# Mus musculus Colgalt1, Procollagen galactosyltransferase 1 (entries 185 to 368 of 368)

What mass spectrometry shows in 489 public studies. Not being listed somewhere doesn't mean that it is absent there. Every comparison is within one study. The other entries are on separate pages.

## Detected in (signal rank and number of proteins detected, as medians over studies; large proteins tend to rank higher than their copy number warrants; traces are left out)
* pre-B cells: rank 2000 of 3100 (1 study)
* bone marrow pro/pre-B cells: rank 2300 of 4200 (1 study)
* lung tumor: rank 2500 of 5000 (2 studies, 2000 to 3100)
* T-cell blasts: rank 2300 of 4100 (1 study)
* adipose tissue: rank 2900 of 6500 (1 study)
* small intestine epithelium: rank 2400 of 4200 (2 studies, 2000 to 2700)
* right atrium: rank 2700 of 5500 (2 studies, 2300 to 3100)
* pancreatic cancer organoids: rank 2600 of 5100 (1 study)
* microglia: rank 2700 of 5600 (8 studies, middle half 1700 to 2900)
* activated splenocytes: rank 2600 of 5000 (1 study)
* heart: rank 2600 of 4800 (11 studies, middle half 2400 to 3100)
* cortical GFP-negative cells: rank 2100 of 3200 (1 study)
* soleus muscle: rank 2600 of 5000 (2 studies, 2400 to 2900)
* left atrium: rank 2800 of 5300 (2 studies, 2500 to 3100)
* marginal zone B cells: rank 2700 of 4900 (1 study)
* splenic marginal zone B cells: rank 2700 of 4900 (1 study)
* induced regulatory T cells: rank 2400 of 3800 (1 study)
* kidney: rank 3200 of 6700 (11 studies, middle half 2700 to 3400)
* retina: rank 3200 of 6700 (4 studies, 2000 to 4900)
* preCFU-E bone marrow progenitors: rank 2700 of 4400 (1 study)
* neocortex: rank 2900 of 5100 (1 study)
* round spermatids: rank 3400 of 7000 (1 study)
* heart left ventricle: rank 3000 of 5100 (2 studies, 2700 to 3200)
* brown adipose tissue: rank 3100 of 5600 (6 studies, 2500 to 3700)
* preMegE bone marrow progenitors: rank 2700 of 4200 (1 study)
* intestine: rank 3700 of 7800 (2 studies, 3600 to 3800)
* activated CD4+ T cells: rank 2900 of 4600 (2 studies, 2900 to 3000)
* spleen B cells: rank 3400 of 5900 (2 studies, 3100 to 3600)
* CD4+ T cells: rank 3700 of 7100 (5 studies, 3300 to 3700)
* lymph node T cells: rank 3700 of 7000 (1 study)
* forebrain excitatory neurons: rank 3000 of 4700 (1 study)
* left ventricle: rank 3100 of 4900 (4 studies, 3000 to 3600)
* pancreatic islets: rank 3800 of 7200 (4 studies, 1800 to 3800)
* right ventricle: rank 3100 of 4900 (3 studies, 2800 to 3200)
* cortical neurons: rank 3800 of 6900 (3 studies, 3600 to 4500)
* hypothalamus: rank 3900 of 7100 (2 studies, 2900 to 4900)
* cortical neurons (Mus musculus with West Nile virus): rank 3300 of 4800 (1 study)
* MH22a cells: rank 3800 of 6300 (1 study)
* spinal cord: rank 4000 of 6900 (1 study)
* B16 cells: rank 3700 of 5600 (1 study)
* forebrain: rank 4300 of 7600 (1 study)
* hippocampal neurons: rank 4200 of 7300 (2 studies, 3000 to 5500)
* brain: rank 4500 of 7800 (5 studies, 3500 to 6900)
* Th17 cells: rank 4000 of 6000 (1 study)
* cerebral cortex: rank 4400 of 7200 (3 studies, 4400 to 5300)
* kidney tubules: rank 4100 of 6100 (2 studies, 3800 to 4300)
* primary neurons: rank 5400 of 9200 (1 study)
* B16-F10 cells: rank 5000 of 7400 (1 study)
* pancreas: rank 5500 of 7900 (1 study)
* thalamus: rank 6100 of 8800 (1 study)

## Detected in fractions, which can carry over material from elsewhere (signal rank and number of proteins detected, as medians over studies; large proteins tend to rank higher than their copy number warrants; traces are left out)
* brain endothelial cells, extracellular vesicles: rank 64 of 4900 (1 study)
* pancreatic ductal adenocarcinoma cells, integrin adhesion complexes: rank 33 of 420 (1 study)
* bone marrow-derived dendritic cells, phagosomes: rank 96 of 2300 (1 study)
* GT1-7 cells, mitochondria: rank 130 of 3400 (1 study)
* GT1-7 cells, light organelle pellet: rank 180 of 3500 (1 study)
* mesothelial cells, membranes: rank 340 of 6000 (1 study)
* pancreas, extracellular matrix-enriched fraction: rank 160 of 1200 (1 study)
* embryonic fibroblasts, chromatin gradient fraction 2: rank 240 of 1900 (1 study)
* bone marrow, membranes: rank 520 of 8500 (1 study)
* embryonic fibroblasts, chromatin gradient fraction 3: rank 190 of 990 (1 study)
* primary myoblasts, cytoplasm: rank 430 of 3800 (1 study)
* embryonic fibroblasts, chromatin gradient fraction 4: rank 310 of 1900 (1 study)
* embryonic fibroblasts, cell surface: rank 230 of 970 (2 studies, 120 to 330)
* small intestinal epithelial cells, membranes: rank 600 of 6400 (1 study)
* embryonic fibroblasts, membranes: rank 520 of 3700 (1 study)
* hepatic stellate cells, membranes: rank 600 of 3900 (1 study)
* J774 macrophages, light membranes: rank 540 of 3100 (1 study)
* iKras PDAC cells, OOPS organic phase: rank 650 of 2600 (1 study)
* bone marrow-derived macrophages, phagosomes: rank 610 of 2100 (1 study)
* 8661 pancreatic cancer cells, culture medium: rank 720 of 2600 (1 study)
* C2C12 cells, cytoplasm: rank 1200 of 6900 (1 study)
* dermal microvascular endothelial cells, extracellular vesicles: rank 840 of 3300 (1 study)
* E0771 LM2 cells, plasma membrane: rank 880 of 3300 (1 study)
* pancreatic cancer cells, culture medium: rank 810 of 2800 (1 study)
* brown adipocytes, mitochondria: rank 910 of 3200 (1 study)
* C2C12 cells, nucleus: rank 1300 of 5800 (1 study)
* cancer-associated fibroblasts, culture medium: rank 970 of 3400 (1 study)
* liver, cytoplasm: rank 1600 of 6600 (1 study)
* brain microvessels, microvascular fragments: rank 2300 of 9100 (1 study)

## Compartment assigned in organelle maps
* endoplasmic reticulum: cortical neurons, primary neurons, kidney, liver
* endoplasmic reticulum and golgi apparatus: E14TG2a cells

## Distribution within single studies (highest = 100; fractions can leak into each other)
* blastocyst 100, morula 23, 8-cell embryo 20, late 2-cell embryo 18, down to late 1-cell embryo 5
* cultured microglia 100, BV-2 cells 89, microglia 9
* liver 100, kidney 51, brain 32
* spleen 100, bone marrow 69, lung 64, subcutaneous white adipose tissue 61, down to brain 14
* sciatic nerve 100, dorsal root ganglion 70, paw skin 66, dorsal spinal cord 8
* fractions of neural stem cells: nucleus 100, whole 64, cytosol 23
* fractions of 4T1 cells: motile vesicles 100, blebbisomes 32, 2800 g pellet 14, large extracellular vesicles 12, down to small extracellular vesicles 10

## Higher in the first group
* Lactobacillus reuteri lysate vs untreated, day 8 of differentiation, in 3T3-L1 adipocytes differentiated in culture: 1.6-fold (n=4)
* LPS + IL-4 stimulation vs naive, in primary B cells from mouse lymph nodes, activated in culture: 3.5-fold (n=3)
* activated vs naive, in primary B cells from mouse lymph nodes: 3.7-fold (n=3)
* LPS and IL-4 (24 h) vs naive, in CD19+ B cells sorted from lymph nodes of adult C57BL/6 mice: 1.8-fold (n=3)
* anti-CD40 (40 h) vs naive, in B cells purified from lymph nodes of adult C57BL/6 mice: 2.1-fold (n=3)
* anti-CD40 + IL-4 (40 h) vs naive, in B cells purified from lymph nodes of adult C57BL/6 mice: 2.8-fold (n=3)
* anti-IgM (40 h) vs naive, in B cells purified from lymph nodes of adult C57BL/6 mice: 4.1-fold (n=3)
* anti-IgM + anti-CD40 (40 h) vs naive, in B cells purified from lymph nodes of adult C57BL/6 mice: 3.5-fold (n=3); this study has 2 more such comparisons
* Compound 27 Elovl1 inhibitor (5 days) vs vehicle, in cytoplasmic fraction of bone marrow cells from INR leukemic mice co-cultured with bone marrow endothelial cells: 1.6-fold (n=3)
* Igf2 GGCT motif deletion vs wild type, in C2C12 mouse myoblast cell lysates: 1.7-fold
* CD3/CD28 activation for 24 h vs non-stimulated, empty vector, in primary CD4+ T cells from mice transduced with an empty vector: 1.8-fold (n=4)
* CD3/CD28 activation for 48 h vs non-stimulated, empty vector, in primary CD4+ T cells from mice transduced with an empty vector: 2.3-fold (n=4)
* CD3/CD28 stimulation for 48 h vs not stimulated, Foxk1 knockout, in CD8+ T cells from wild-type mice: 6.1-fold (n=4)
* DSS-induced colitis vs healthy control, in colon of adult C57BL/6 mice: 1.6-fold (n=2)
* wild-type C. rodentium-attached cells (6 dpi) vs uninfected, in EpCAM+ colonic epithelial cells sorted from distal colon of C57BL/6 mice: 2.2-fold (n=3)
* CRM12 C. rodentium-attached cells (6 dpi) vs uninfected, in EpCAM+ colonic epithelial cells sorted from distal colon of C57BL/6 mice: 2.1-fold (n=3)
* Hpb infection (day 14) vs naive, in mast cell ST2 cKO mice, in duodenum of adult MCPT5Cre x ST2f/f mast cell ST2 conditional knockout mice: 1.5-fold (n=4)
* CYLD-deficient vs wild-type, day 3 of reprogramming, in mouse embryonic fibroblasts and early iPSC colonies during reprogramming with Yamanaka factors: 1.7-fold (n=3)
* CYLD-deficient vs wild-type, day 4 of reprogramming, in mouse embryonic fibroblasts and early iPSC colonies during reprogramming with Yamanaka factors: 1.6-fold (n=3)
* Yamanaka factor induction (i4F-NES) vs control, in cortex of E15.5 mouse embryos: 1.8-fold (n=4)
* 8 weeks high-fat diet vs 8 weeks regular chow, in epididymal visceral white adipose tissue of mice: 2.9-fold (n=5)
* 4 weeks high-fat diet then 4 weeks chow vs 8 weeks regular chow, in epididymal visceral white adipose tissue of mice: 3.2-fold (n=5)
* wild-type Citrobacter rodentium infection vs uninfected, in intestinal epithelial cells isolated from the colon of mice: 1.7-fold (n=2)
* unilateral ureteral obstruction vs sham operation, in kidney of adult mice: quantified only in UUO (n=5)
* ischemia-reperfusion injury vs sham, both on control diet, in kidney of male mice: 1.6-fold (n=3)
* ischemia-reperfusion injury vs sham, both on methionine-deprived diet, in kidney of male mice: 1.5-fold (n=3)
* Pkd1nl/nl vs wild type, in extracted fraction of kidneys from mice: 5.8-fold (n=4)
* DEN-induced tumor vs saline-treated liver, in mitochondria isolated from liver of adult C3H/HeJ mice: 1.8-fold (n=8)
* DEN-induced tumor vs nontumor tissue of DEN-treated mice, in mitochondria isolated from liver of adult C3H/HeJ mice: 2.1-fold (n=9)
* hepatocyte-specific HyD-LIR-Venus expression (Alb-Cre) vs HyD-LIR flox/flox control without Cre, in livers of 5-week-old HyD-LIR flox/flox mice: 3.7-fold
* CDAHFD vs regular chow, in liver of mice: 1.8-fold (n=6)
* CCl4 vs olive oil control, in liver of male C57BL/6 mice: 1.3-fold (n=3)
* hepatocyte Tsc1 knockout with RagA GTP vs wild type, in livers of adult female mice after 24 h fasting: 1.4-fold (n=4)
* high-fat diet vs regular chow diet, 6 months, in liver of Ldlr-deficient mice: 3.3-fold (n=6)
* hepatocyte-specific Atg7 knockout vs control, in cytoplasmic fraction of livers from 3-month-old C57BL/6 mice: 3.3-fold
* hepatocyte Atg7 knockout with p62 S351A vs control, in cytoplasmic fraction of livers from 3-month-old C57BL/6 mice: 2.3-fold
* bleomycin-induced fibrosis at day 28 vs healthy day 0, in lung tissue of mice: 1.9-fold (n=4)
* bleomycin vs saline, in Vcan heterozygous mice, in lung tissue of mice: 6.5-fold (n=3)
* bleomycin (21 days) vs PBS, in wild type, in lung of adult C57BL/6J mice: 1.3-fold (n=3)
* APP NL-G-F knock-in vs wild type, 12 months old, in CD11b-positive microglia isolated from cerebrum of mice: 1.9-fold (n=3)
* cerulein-induced acute pancreatitis vs sham, in pancreas of mice: 1.9-fold (n=6)
* beta-cell Vps41 knockout vs floxed control, in pancreatic islets of female mice: 1.6-fold (n=3)
* 24 h 2D culture of primary hepatocytes vs whole liver, in primary hepatocytes isolated from liver of adult male C57BL/6NTac mice and 2D-cultured vs liver of adult male C57BL/6NTac mice: quantified only in Cultured 24 h (n=8)
* DMXAA (4 h) vs DMSO, in serum-free conditioned medium of mouse RAW264.7 macrophage cells: 2.7-fold (n=3)
* high-fat diet, L-NAME and chronic hypoxia vs standard chow diet, in right ventricle of adult mice: 1.7-fold (n=4)
* chronic hypoxia vs standard chow diet (normoxia), in right ventricle of adult mice: 1.7-fold (n=4)
* chronic hypoxia added to high-fat diet and L-NAME vs high-fat diet and L-NAME alone, in right ventricle of adult mice: 1.7-fold (n=5)
* high-fat diet vs control diet, in visceral white adipose tissue of adult male C57BL/6 mice: 1.7-fold (n=6)
* high-fat diet in low responders vs control diet, in visceral white adipose tissue of adult male C57BL/6 mice: 1.8-fold (n=6)

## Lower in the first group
* trametinib plus nintedanib (3 days) vs untreated, in secreted proteins in concentrated culture supernatant of mouse 9091 pancreatic cancer cells: 3.1-fold (n=3)
* trametinib plus nintedanib (7 days) vs untreated, in secreted proteins in concentrated culture supernatant of mouse 9091 pancreatic cancer cells: 1.8-fold (n=3)
* Eif4a1 knockout vs wild type, in splenic B cells from Cd23-cre mice activated for 24 h on CD40L-expressing feeder cells with IL-4: 2.1-fold (n=3)
* MYCi361 vs untreated, both activated, in primary B cells from mouse lymph nodes: 2.9-fold (n=3)
* CPT1 inhibitor vs none, both under mTOR inhibitor for 5 days, in single pre-implantation mouse embryos: 1.6-fold (n=4)
* FOXO inhibitor vs none, both with L-carnitine under mTOR inhibitor for 5 days, in single pre-implantation mouse embryos: 2.6-fold (n=5)
* 4 weeks vs 1 week of age, in brain of C57BL/6J mice: 2.6-fold (n=9)
* 48 h of epiblast-like cell induction vs untreated, in mouse embryonic stem cells (E14TG2a) differentiated towards epiblast-like cells: 1.7-fold (n=4)
* 72 h of epiblast-like cell induction vs untreated, in mouse embryonic stem cells (E14TG2a) differentiated towards epiblast-like cells: 2.4-fold (n=4)
* serum/LIF steady state vs 2iL ground state, in mouse E14Tg2a embryonic stem cells: 1.7-fold (n=3)
* epiblast-like stem cells (72 h) vs 2iL ground state, in mouse E14Tg2a embryonic stem cells: 1.5-fold (n=3)
* XO vs XX wild type, in female 1.8 XX mouse embryonic stem cells: 1.5-fold (n=6)
* 48 h vs 0 h, in mouse embryonic stem cell-derived gastruloids: 1.7-fold (n=3)
* 72 h vs 0 h, in mouse embryonic stem cell-derived gastruloids: 1.8-fold (n=3)
* CCDC134 knockout vs control sgRen, in Hoxb8-immortalized myeloid progenitors from C57BL/6 mice differentiated into macrophages in culture: 1.6-fold (n=4)
* Pam3CSK4 priming then transfected Kdo2-lipid A vs untreated, in immortalized bone-marrow-derived macrophages from mice: 1.5-fold (n=3)
* LPS (6 h) vs untreated, in immortalized mouse macrophages (wild type): 1.6-fold (n=3)
* LPS (24 h) vs untreated, in immortalized mouse macrophages (wild type): 1.6-fold (n=3)
* LPS (6 h) vs untreated, in MARCKS knockout cells, in immortalized mouse macrophages with CRISPR MARCKS knockout: 1.9-fold (n=3)
* LPS (24 h) vs untreated, in MARCKS knockout cells, in immortalized mouse macrophages with CRISPR MARCKS knockout: 1.6-fold (n=3)
* 4 weeks vs 1 week of age, in kidney of C57BL/6J mice: 2.3-fold (n=10)
* ethanol vs untreated, in Bbs4 knockout cells, in mouse kidney medullary (KM) cells: 1.9-fold (n=3)
* liver-specific Lonp1 knockout vs wild type, in liver of mice: 1.5-fold (n=3)
* p62 T352A knock-in vs p62 wild type, both with hepatocyte Atg7 knockout, in cytoplasmic fraction of livers from 3-month-old C57BL/6 mice: 2-fold
* 32 °C vs 37 °C, both in 350 mOsm/l medium, in quiescent primary lung fibroblasts from mice, grown to confluence in culture: 1.4-fold (n=2)
* monocytic MDSC vs TAM, in purified monocytic myeloid-derived suppressor cells differentiated ex vivo from bone marrow of C57BL/6 mice vs ex vivo differentiated bone marrow-derived myeloid cells of C57BL/6 mice cultured in B16F0-MCSF conditioned medium: 4.3-fold (n=3)
* valinomycin vs vehicle, in mouse NIH-3T3 fibroblasts: 3.3-fold (n=3)
* BB94 vs DMSO, in conditioned medium of cultured pancreatic cancer cells derived from KPCP mouse tumors: 1.6-fold (n=3)
* 14-week-old vs 4-week-old females, in sciatic nerve of C57BL/6J mice: 2.2-fold (n=3)
* early pachytene vs zygotene spermatocytes, in sorted male germ cells from mouse testis: 1.6-fold (n=3)

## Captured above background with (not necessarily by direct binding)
* Twinkle-K320E-APEX2 vs empty vector, in APEX2 proximity-labelling streptavidin pull-downs from mouse C2C12 myoblasts: 2.7-fold (n=3)
* biotin added vs no biotin, after yeast cell uptake, in streptavidin pull-downs from mouse MuTuDC dendritic cells expressing TurboID-IRAP: 4.9-fold (n=4)
* anti-ARGLU1 pull-down vs IgG, both vehicle-treated, in RIME antibody pull-downs from mouse Neuro-2a cells: 7.5-fold (n=2)
* 3XFLAG-YAP pull-down vs 3XFLAG-Ruby pull-down, in anti-FLAG pull-downs from conditionally immortalized mouse podocytes (hsMPs) expressing 3XFLAG-tagged protein: quantified only in YAP bait (n=5)

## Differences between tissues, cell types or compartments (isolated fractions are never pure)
* MoVes vs small EVs, in extracellular vesicles from mouse 4T1 breast cancer cells: 11-fold higher (n=3)
* MoVes vs large EVs, in extracellular vesicles from mouse 4T1 breast cancer cells: 7.2-fold higher (n=3)
* brain capillary fraction vs whole brain lysate, in Mus musculus: 8.8-fold higher (n=4)
* isolated brain endothelial cells vs full brain tissue, in Mus musculus: 39-fold higher (n=4)
* dorsal spinal cord vs dorsal root ganglia, in Mus musculus: 8.3-fold lower (n=6)
* kidney vs brain, in Mus musculus: 1.6-fold higher (n=2)
* kidney vs liver, ZT4, in Mus musculus nuclear extract: 2.5-fold lower (n=3)
* kidney vs liver, ZT7, in Mus musculus nuclear extract: 2.7-fold lower (n=3)
* liver vs brain, in Mus musculus: 3.1-fold higher (n=2)
* lung vs liver, ZT7, in Mus musculus nuclear extract: 2-fold higher (n=3)
* nucleus vs cytosol, in mouse neural stem cells: 4.1-fold higher (n=4)
* tendon vs central muscle, in soleus muscle of mice, dissected into parts: 10-fold higher (n=4)
* tendon vs muscle-tendon junction, in soleus muscle of mice, dissected into parts: 3.1-fold higher (n=4)